Protein GrpE (grpE) in Enterococcus faecalis

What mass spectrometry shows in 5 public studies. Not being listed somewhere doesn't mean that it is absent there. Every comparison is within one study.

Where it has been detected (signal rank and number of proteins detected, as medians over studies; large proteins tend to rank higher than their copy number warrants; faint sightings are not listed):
  biofilm (Proteus mirabilis with Enterococcus faecalis)  no. 180 of 5000 (1 study)
  cultured cells  no. 210 of 1700 (3 studies, 160 to 240)

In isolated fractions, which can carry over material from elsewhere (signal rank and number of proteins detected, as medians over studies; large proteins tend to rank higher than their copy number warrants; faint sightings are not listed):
  cultured cells, soluble fraction  no. 140 of 1500 (1 study)